**Rhizobium favelukesii rpsH – 30S ribosomal protein S8**

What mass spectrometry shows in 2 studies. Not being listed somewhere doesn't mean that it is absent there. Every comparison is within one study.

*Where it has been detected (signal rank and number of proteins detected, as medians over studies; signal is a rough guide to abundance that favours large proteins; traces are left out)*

  cultured cells	rank 35 of 3300 (1 study)

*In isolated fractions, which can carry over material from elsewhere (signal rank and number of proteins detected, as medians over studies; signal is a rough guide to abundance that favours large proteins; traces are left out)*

  cultured cells, membranes	rank 37 of 2800 (1 study)
  cultured cells, cytosol	rank 75 of 1800 (1 study)
  cultured cells, culture medium	rank 250 of 1000 (1 study)